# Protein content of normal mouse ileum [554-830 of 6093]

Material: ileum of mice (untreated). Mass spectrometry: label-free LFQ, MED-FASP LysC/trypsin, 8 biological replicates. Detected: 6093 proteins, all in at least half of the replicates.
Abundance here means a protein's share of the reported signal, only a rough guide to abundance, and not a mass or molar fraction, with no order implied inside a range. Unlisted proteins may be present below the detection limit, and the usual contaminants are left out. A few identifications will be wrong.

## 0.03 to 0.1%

  Abcd3
  Acadl
  Ak3
  Ap2m1
  Arl6ip5
  Arpc5
  Atp2b1
  Atp6v1a
  B4galnt1
  Bcap31
  C3
  Capzb
  Cdc42
  Cdhr2
  Cox5a
  Cox6b1
  Cpne3
  Cpt1a
  Cpt2
  Cyb5a
  Cyp2s1
  Cyp3a13
  Dad1
  Ddb1
  Ddx1
  Dlst
  Eftud2
  Ehhadh
  Eif3l
  Epb41l3
  Esyt1
  Fbp2
  Fmo5
  Fus
  Gnb2
  Got1
  H1-1
  Hnrnpc
  Hnrnpd
  Hsd17b11
  Hsd17b12
  Hsph1
  Huwe1
  Idh3b
  Lamc1
  Letm1
  Lrba
  Lrp1
  Misp
  Mogat2
  Nnt
  Npc1l1
  Nucb1
  Ppp1r1b
  Psma6
  Psmb4
  Psmc6
  Rbmxl1
  Rnh1
  Rpl30
  Rplp1
  Rps10
  Rps19
  Rps23
  Rps28
  Sars1
  Scp2
  Serpina3k
  Set
  Slc25a1
  Slc25a11
  Snrnp70
  Sod1
  Srrm2
  Srsf3
  Suclg1
  Suclg2
  Sult1b1
  Tardbp
  Tm9sf2
  Ube2n
  Uso1
  Vat1

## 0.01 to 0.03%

  Aars1
  Abcb6
  Abce1
  Abhd14b
  Acadm
  Acads
  Acy1
  Adh5
  Ahcyl2
  Aldh3a2
  Ang4
  Anxa1
  Ap1g1
  Ap2b1
  Apeh
  Arhgap1
  Arpc3
  Atad3a
  Atp12a
  Atp5mg
  Bpnt1
  Btf3
  Cad
  Camk2d
  Capn2
  Cbr1
  Cenpv
  Cgn
  Chd4
  Clca4b
  Clta
  Cnnm4
  Col18a1
  Cox5b
  Cttn
  Cyfip1
  Dctn1
  Ddx21
  Defa23
  Dhrs11
  Dhx15
  Dlat
  Dnaja2
  Dnm1l
  Dsg2
  Echs1
  Eci1
  Ehd1
  Eif2s1
  Eif4h
  Emilin1
  Epb41l2
  Eps8l2
  Erlin2
  Esd
  Etf1
  Fabp4
  Fbn1
  Fdps
  Fhl1
  Fn1
  G3bp1
  G3bp2
  Gart
  Gda
  Gdpd1
  Glg1
  Gls
  Gmppb
  Gpa33
  Gpt
  Gsdme
  Gss
  Hdgf
  Hk1
  Hk2
  Hnrnpr
  Hp1bp3
  Hpx
  Hsd17b10
  Iars1
  Iars2
  Igkc
  Ilvbl
  Ipo5
  Isyna1
  Itgb4
  Kars1
  Khdrbs1
  Khsrp
  Kif5b
  Lad1
  Lamb1
  Lbr
  Lman1
  Lonp1
  Manf
  Mapk3
  Mcm7
  Mlec
  Mogs
  Myo18a
  Myo1c
  Naca
  Nans
  Ndufa12
  Ndufa13
  Ndufa9
  Nomo1
  Nop58
  Nsf
  Numa1
  Pafah1b3
  Park7
  Pck2
  Pgm1
  Pgm2
  Pitpna
  Pkp3
  Pla2g4c
  Plin3
  Por
  Ppp2cb
  Prelp
  Prep
  Prkar2a
  Prpf19
  Psma2
  Psma4
  Psma5
  Psmb1
  Psmb10
  Psmc2
  Psmc5
  Psmd11
  Psmd13
  Psmd3
  Psmd5
  Ptma
  Pygb
  Rab2a
  Rab6a
  Rab7a
  Rac1/Rac3
  Rad23b
  Raly
  Rap1b
  Rbm14
  Rbm3
  Rer1
  Rnf213
  Rpl22
  Rpl36
  Rps24
  Rtcb
  Rtn4
  Samhd1
  Sec23a
  Sec23b
  Sec24c
  Sec61b
  Septin7
  Serpina1d
  Serpina1e
  Serpinc1
  Sfxn1
  Shmt2
  Slc12a2
  Sord
  Spr
  Sri
  Srsf6
  Ssb
  St13
  Synm
  Tfrc
  Tmed10
  Tmed7
  Tpd52
  Tpr
  Twf1
  U2af2
  Ugp2
  Upf1
  Upp1
  Usp5
  Usp9x
  Xpnpep2
  Xpo1
  Ybx1
  Ybx3
  Ywhaq
  Zg16
  Zzef1